Proteome of untreated mouse 661W photoreceptor-derived cells (rows 1–229 of 4587)

The 661W line is a mouse retinal cell line derived from a retinal tumour and widely used as a cultured model of cone photoreceptors. These cells were grown in serum-containing DMEM without any treatment and served as the control for an oxidative-stress experiment with hydrogen peroxide. Whole-cell detergent lysates were analysed by isobaric-tag proteomics.

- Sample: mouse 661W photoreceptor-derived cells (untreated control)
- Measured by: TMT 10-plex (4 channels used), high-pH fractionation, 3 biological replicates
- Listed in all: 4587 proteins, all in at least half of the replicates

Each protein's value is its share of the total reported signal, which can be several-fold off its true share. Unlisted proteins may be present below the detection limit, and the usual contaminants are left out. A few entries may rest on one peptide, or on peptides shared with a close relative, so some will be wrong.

gene,protein name,abundance (ppm)
Myh9,Myosin-9,11000
Pkm,Pyruvate kinase PKM,9700
Actb,"Actin, cytoplasmic 1",8500
Ahnak,AHNAK nucleoprotein (desmoyokin),8500
Hsp90ab1,Heat shock protein HSP 90-beta,8000
Gapdh,Glyceraldehyde-3-phosphate dehydrogenase,7100
Flna,Filamin-A,7100
Flnb,Filamin-B,7100
Eno1,Alpha-enolase,6700
Dync1h1,Cytoplasmic dynein 1 heavy chain 1,6600
Hspa8,Heat shock cognate 71 kDa protein,5800
Tubb4b,Tubulin beta-4B chain,5700
Eef2,Elongation factor 2,5700
Tln1,Talin-1,5100
Vcl,Vinculin,5000
Eef1a1,Elongation factor 1-alpha 1,4900
Hspa5,Endoplasmic reticulum chaperone BiP,4600
Fasn,Fatty acid synthase,4200
Hsp90b1,Endoplasmin,4200
Hspd1,"60 kDa heat shock protein, mitochondrial",3900
Prdx1,Peroxiredoxin-1,3900
Ppia,Peptidyl-prolyl cis-trans isomerase A,3900
P4hb,Protein disulfide-isomerase,3700
Lgals1,Galectin-1,3700
Anxa1,Annexin A1,3600
Pgk1,Phosphoglycerate kinase 1,3600
Vcp,Transitional endoplasmic reticulum ATPase,3500
Gsn,Gelsolin,3400
Ywhae,14-3-3 protein epsilon,3300
Msn,Moesin,3300
Uba1,Ubiquitin-like modifier-activating enzyme 1,3000
Cltc,Clathrin heavy chain 1,3000
Sptan1,"Spectrin alpha chain, non-erythrocytic 1",2900
Iqgap1,Ras GTPase-activating-like protein IQGAP1,2900
Aars1,"Alanine--tRNA ligase, cytoplasmic",2800
Ncl,Nucleolin,2700
Pdia3,Protein disulfide-isomerase A3,2600
Calr,Calreticulin,2600
Acta2,"Actin, aortic smooth muscle",2500
Aldoa,Fructose-bisphosphate aldolase A,2500
Cfl1,Cofilin-1,2400
Calm2,Calmodulin-2,2400
Ywhaz,14-3-3 protein zeta/delta,2400
Tkt,Transketolase,2400
Tubb5,Tubulin beta-5 chain,2400
Aco2,"Aconitate hydratase, mitochondrial",2300
Cct8,T-complex protein 1 subunit theta,2300
Anxa5,Annexin A5,2200
Atp5f1b,"ATP synthase F(1) complex catalytic subunit beta, mitochondrial",2200
Actn4,Alpha-actinin-4,2200
Hsp90aa1,Heat shock protein HSP 90-alpha,2200
Hspa4,Heat shock 70 kDa protein 4,2200
Pfn1,Profilin-1,2200
Stip1,Stress-induced-phosphoprotein 1,2200
Actn1,Alpha-actinin-1,2200
Sptbn1,"Spectrin beta chain, non-erythrocytic 1",2100
Plec,Plectin,2100
Phgdh,D-3-phosphoglycerate dehydrogenase,2100
Ldha,L-lactate dehydrogenase A chain,2100
Serpinb6,Serpin B6,2100
Psat1,Phosphoserine aminotransferase,2100
Idh1,Isocitrate dehydrogenase [NADP] cytoplasmic,2000
Eprs1,Bifunctional glutamate/proline--tRNA ligase,2000
Lars1,"Leucine--tRNA ligase, cytoplasmic",2000
Myh10,Myosin-10,1900
Myof,Myoferlin,1900
Pdia4,Protein disulfide-isomerase A4,1900
Hspa9,"Stress-70 protein, mitochondrial",1900
Aldh2,"Aldehyde dehydrogenase, mitochondrial",1900
Atp5f1a,"ATP synthase F(1) complex subunit alpha, mitochondrial",1900
Mdh2,"Malate dehydrogenase, mitochondrial",1900
Lrp1,Prolow-density lipoprotein receptor-related protein 1,1800
Tpi1,Triosephosphate isomerase,1800
Gdi2,Rab GDP dissociation inhibitor beta,1800
Pgam1,Phosphoglycerate mutase 1,1800
Pls3,Plastin-3,1700
Vim,Vimentin,1700
Fscn1,Fascin,1700
Cct2,T-complex protein 1 subunit beta,1700
Cct7,T-complex protein 1 subunit eta,1700
Kpnb1,Importin subunit beta-1,1700
Ahcy,Adenosylhomocysteinase,1600
Tuba1c,Tubulin alpha-1C chain,1600
Gcn1,Stalled ribosome sensor GCN1,1600
Acly,ATP-citrate synthase,1600
Pcna,Proliferating cell nuclear antigen,1600
Eif4a1,Eukaryotic initiation factor 4A-I,1600
Tuba1a,Tubulin alpha-1A chain,1600
Dpysl2,Dihydropyrimidinase-related protein 2,1500
Cand1,Cullin-associated NEDD8-dissociated protein 1,1500
Atp1a1,Sodium/potassium-transporting ATPase subunit alpha-1,1500
Mcm2,DNA replication licensing factor MCM2,1500
Cyb5r3,NADH-cytochrome b5 reductase 3,1500
Myl6,Myosin light polypeptide 6,1500
Tagln2,Transgelin-2,1500
Gm20390,Nucleoside diphosphate kinase,1500
Tcp1,T-complex protein 1 subunit alpha,1500
Prdx2,Peroxiredoxin-2,1500
Got2,"Aspartate aminotransferase, mitochondrial",1500
Cct3,T-complex protein 1 subunit gamma,1500
Mcm3,DNA replication licensing factor MCM3,1400
Rps3,Small ribosomal subunit protein uS3,1400
Dpysl3,Dihydropyrimidinase-related protein 3,1400
Gstp1,Glutathione S-transferase P 1,1400
Wdr1,WD repeat-containing protein 1,1400
Cct5,T-complex protein 1 subunit epsilon,1300
Mthfd1,"C-1-tetrahydrofolate synthase, cytoplasmic",1300
Calu,Calumenin,1300
Rack1,Small ribosomal subunit protein RACK1,1300
Mcm5,DNA replication licensing factor MCM5,1300
Rars1,"Arginine--tRNA ligase, cytoplasmic",1300
Cct6a,T-complex protein 1 subunit zeta,1300
Myo1c,Unconventional myosin-Ic,1300
Idh2,"Isocitrate dehydrogenase [NADP], mitochondrial",1200
Anxa3,Annexin A3,1200
Eef1b,Elongation factor 1-beta,1200
Gars1,Glycine--tRNA ligase,1200
Shmt2,"Serine hydroxymethyltransferase, mitochondrial",1200
Arhgdia,Rho GDP-dissociation inhibitor 1,1200
Aldh1l2,Mitochondrial 10-formyltetrahydrofolate dehydrogenase,1200
Mcm6,DNA replication licensing factor MCM6,1200
Rnh1,Ribonuclease inhibitor,1200
Cct4,T-complex protein 1 subunit delta,1200
Hyou1,Hypoxia up-regulated protein 1,1200
Lrpprc,"Leucine-rich PPR motif-containing protein, mitochondrial",1200
Gpi,Glucose-6-phosphate isomerase,1200
Canx,Calnexin,1200
Ddb1,DNA damage-binding protein 1,1200
Hmgb1,High mobility group protein B1,1200
Eif4g1,Eukaryotic translation initiation factor 4 gamma 1,1200
Vars1,Valine--tRNA ligase,1200
Rps2,Small ribosomal subunit protein uS5,1200
Pgd,"6-phosphogluconate dehydrogenase, decarboxylating",1200
Snd1,Staphylococcal nuclease domain-containing protein 1,1200
Tars1,"Threonine--tRNA ligase 1, cytoplasmic",1200
Uggt1,UDP-glucose:glycoprotein glucosyltransferase 1,1200
Col12a1,Collagen alpha-1(XII) chain,1200
Slc25a4,ADP/ATP translocase 1,1200
Pgm1,Phosphoglucomutase-1,1200
Ppa1,Inorganic pyrophosphatase,1200
Prep,Prolyl endopeptidase,1100
Ugdh,UDP-glucose 6-dehydrogenase,1100
Copa,Coatomer subunit alpha,1100
Mcm7,DNA replication licensing factor MCM7,1100
Septin11,Septin-11,1100
Pdcd6ip,Programmed cell death 6-interacting protein,1100
Ckap4,Cytoskeleton-associated protein 4,1100
Mdh1,"Malate dehydrogenase, cytoplasmic",1100
Pdia6,Protein disulfide-isomerase A6,1100
Enpep,Glutamyl aminopeptidase,1100
Txn,Thioredoxin,1100
Arf5,ADP-ribosylation factor 5,1100
Smc2,Structural maintenance of chromosomes protein 2,1100
Iars1,"Isoleucine--tRNA ligase, cytoplasmic",1100
Ppp2r1a,Serine/threonine-protein phosphatase 2A 65 kDa regulatory subunit A alpha isoform,1100
Fhl1,Four and a half LIM domains protein 1,1100
Ranbp1,Ran-specific GTPase-activating protein,1100
Lonp1,"Lon protease homolog, mitochondrial",1100
Hsph1,Heat shock protein 105 kDa,1100
Rock2,Rho-associated protein kinase 2,1000
Cars1,"Cysteine--tRNA ligase, cytoplasmic",1000
Pck2,"Phosphoenolpyruvate carboxykinase [GTP], mitochondrial",1000
Oxct1,"Succinyl-CoA:3-ketoacid coenzyme A transferase 1, mitochondrial",1000
Psmd2,26S proteasome non-ATPase regulatory subunit 2,1000
Slc3a2,Amino acid transporter heavy chain SLC3A2,1000
Cse1l,Exportin-2,1000
Xpo1,Exportin-1,1000
Ywhab,14-3-3 protein beta/alpha,1000
St13,Hsc70-interacting protein,1000
Asns,Asparagine synthetase [glutamine-hydrolyzing],1000
Rrbp1,Ribosome-binding protein 1,1000
Mtap,S-methyl-5'-thioadenosine phosphorylase,1000
Mcm4,DNA replication licensing factor MCM4,1000
Hdlbp,Vigilin,990
Kif5b,Kinesin-1 heavy chain,990
Park7,Parkinson disease protein 7 homolog,990
Cnn3,Calponin-3,980
Pebp1,Phosphatidylethanolamine-binding protein 1,980
Eef1g,Elongation factor 1-gamma,980
Tpm4,Tropomyosin alpha-4 chain,970
Acaca,Acetyl-CoA carboxylase 1,970
Npepps,Puromycin-sensitive aminopeptidase,970
Psmc2,26S proteasome regulatory subunit 7,970
Pc,"Pyruvate carboxylase, mitochondrial",960
Yars1,"Tyrosine--tRNA ligase, cytoplasmic",940
Copb1,Coatomer subunit beta,940
Prdx5,"Peroxiredoxin-5, mitochondrial",940
Uso1,General vesicular transport factor p115,940
Ran,GTP-binding nuclear protein Ran,940
Set,Protein SET,930
Hadha,"Trifunctional enzyme subunit alpha, mitochondrial",930
Rab7a,Ras-related protein Rab-7a,930
Paics,Bifunctional phosphoribosylaminoimidazole carboxylase/phosphoribosylaminoimidazole succinocarboxamide synthetase,920
Rps27a,Ubiquitin-ribosomal protein eS31 fusion protein,920
Aldh18a1,Delta-1-pyrroline-5-carboxylate synthase,920
Scpep1,Retinoid-inducible serine carboxypeptidase,910
Septin2,Septin-2,910
Clic4,Chloride intracellular channel protein 4,910
Copb2,Coatomer subunit beta',900
Hspe1,"10 kDa heat shock protein, mitochondrial",900
Acadvl,"Very long-chain specific acyl-CoA dehydrogenase, mitochondrial",900
Mthfd1l,"Monofunctional C1-tetrahydrofolate synthase, mitochondrial",900
Rplp0,Large ribosomal subunit protein uL10,900
Nudc,Nuclear migration protein nudC,900
Glud1,"Glutamate dehydrogenase 1, mitochondrial",890
Clic1,Chloride intracellular channel protein 1,890
Psmc3,26S proteasome regulatory subunit 6A,890
Rnf213,E3 ubiquitin-protein ligase RNF213,890
Rpn1,Dolichyl-diphosphooligosaccharide--protein glycosyltransferase subunit 1,890
Msh2,DNA mismatch repair protein Msh2,890
Septin7,Septin-7,880
Psma7,Proteasome subunit alpha type-7,880
Niban2,Protein Niban 2,880
Ehd1,EH domain-containing protein 1,880
Lap3,Cytosol aminopeptidase,870
Psmd12,26S proteasome non-ATPase regulatory subunit 12,870
Ap2a2,AP-2 complex subunit alpha-2,870
Slc25a5,ADP/ATP translocase 2,860
Kars1,Lysine--tRNA ligase,860
Psmd3,26S proteasome non-ATPase regulatory subunit 3,860
Cap1,Adenylyl cyclase-associated protein 1,860
Pygb,"Glycogen phosphorylase, brain form",860
Capzb,F-actin-capping protein subunit beta,860
Copg1,Coatomer subunit gamma-1,850
Itgb1,Integrin beta-1,850
Cs,"Citrate synthase, mitochondrial",840
Rpl4,Large ribosomal subunit protein uL4,840
Ubr4,E3 ubiquitin-protein ligase UBR4,840
Plod2,"Procollagen-lysine,2-oxoglutarate 5-dioxygenase 2",840

Values are each protein's share of total signal, not absolute amounts. The most abundant proteins are cytoskeletal and motor proteins (non-muscle myosin-9, actin, filamins, talin, vinculin), glycolytic enzymes (pyruvate kinase, GAPDH, enolase) and chaperones (HSP90, HSC70, BiP), as expected for a proliferating cell line. Smooth-muscle actin is also prominent, which likely reflects the mesenchymal-like cytoskeleton of this transformed line rather than photoreceptor biology.